# SQE3 (Squalene epoxidase 3) in Arabidopsis thaliana [Q8VYH2]

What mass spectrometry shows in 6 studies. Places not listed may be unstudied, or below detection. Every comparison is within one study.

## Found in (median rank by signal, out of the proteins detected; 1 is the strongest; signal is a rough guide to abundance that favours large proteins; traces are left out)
seedling; rank 3500 of 5800 (1 study)
whole plant; rank 7100 of 10000 (1 study)

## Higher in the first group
Arabidopsis thaliana cell suspension cultures; light-grown vs dark-grown: quantified only in light (n=4)

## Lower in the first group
leaves of 28-day-old Arabidopsis thaliana plants; pNHP1 line vs wild type: 2× (n=3)
leaves of 28-day-old Arabidopsis thaliana plants; pNHP2 line vs wild type: 3.4× (n=3)
15-day-old Arabidopsis thaliana Col-0 seedlings grown on MS agar with 1% sucrose; cycloheximide (24 h) vs no cycloheximide (24 h), wild type: quantified only in WT 24 h (n=5)

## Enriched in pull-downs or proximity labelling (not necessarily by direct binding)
click-enriched newly synthesized proteins from Arabidopsis thaliana seedlings; AHA-labelled click enrichment vs no-AHA control: quantified only in AHA unstressed (n=4)